## Metabolites in carboplatin-resistant versus parental human OVCAR-5 cells

OVCAR-5 cells, long used as an ovarian cancer line but possibly of gastrointestinal origin, were made resistant to carboplatin by repeated cycles of exposure to the drug. The resistant population was then grown in parallel with the parental line. Small molecules were extracted in cold methanol and profiled by untargeted HILIC mass spectrometry. Carboplatin is a platinum drug that kills cells by cross-linking DNA.

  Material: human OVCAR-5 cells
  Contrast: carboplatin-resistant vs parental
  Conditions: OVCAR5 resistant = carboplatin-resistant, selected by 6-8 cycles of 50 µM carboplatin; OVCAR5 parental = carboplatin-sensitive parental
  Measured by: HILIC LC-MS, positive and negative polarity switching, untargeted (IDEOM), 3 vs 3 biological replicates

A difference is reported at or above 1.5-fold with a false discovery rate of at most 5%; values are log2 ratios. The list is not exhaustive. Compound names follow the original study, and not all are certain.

Of 268 compounds tested, 10 were higher and 15 lower in “OVCAR5 resistant” than in “OVCAR5 parental”.

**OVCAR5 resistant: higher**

| molecule | log2 fold change | replicates agreeing |
| --- | --- | --- |
| Phosphorylcholine | +3.9 | 3/3 |
| Glutamine | +3.8 | 3/3 |
| Pyruvic acid | +2.9 | 3/3 |
| Glucose | +1.7 | 3/3 |
| 2-Oxoglutaric acid | +1.5 | 3/3 |
| N-Acetylaspartic acid | +1.5 | 3/3 |
| Malic acid | +1.4 | 3/3 |
| Lysine | +0.9 | 3/3 |
| CAR 4:0 | +0.8 | 3/3 |
| Aspartic acid | +0.8 | 3/3 |

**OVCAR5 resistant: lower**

| molecule | log2 fold change | replicates agreeing |
| --- | --- | --- |
| 4-Imidazolone-5-propionic acid | -3.1 | 3/3 |
| PS 18:0_18:0 | -1.9 | 3/3 |
| PG 16:0_18:1 | -1.9 | 3/3 |
| Phenyllactic acid | -1.8 | 3/3 |
| Lys-Val | -1.7 | 3/3 |
| Cytidine | -1.7 | 3/3 |
| Alanine | -1.5 | 3/3 |
| Cytosine | -1.4 | 3/3 |
| PG 16:0_18:2 | -1.2 | 3/3 |
| 4-Guanidinobutanoic acid | -1.1 | 3/3 |
| PI 18:1_20:4 | -1.0 | 3/3 |
| Hydroxyphenyllactic acid | -1.0 | 3/3 |
| Histidine | -0.9 | 3/3 |
| PC 18:1/22:6 | -0.7 | 3/3 |
| Imidazoleacetic acid | -0.7 | 3/3 |

Several central carbon metabolites are higher in the resistant cells, among them pyruvate, 2-oxoglutarate, malate and glucose, along with glutamine and phosphorylcholine. On the lower side sit histidine and its breakdown products 4-imidazolone-5-propionate and imidazoleacetate, plus several phosphatidylglycerol, phosphatidylserine and phosphatidylinositol species. Most identifications rest on accurate mass, so isomers cannot be told apart.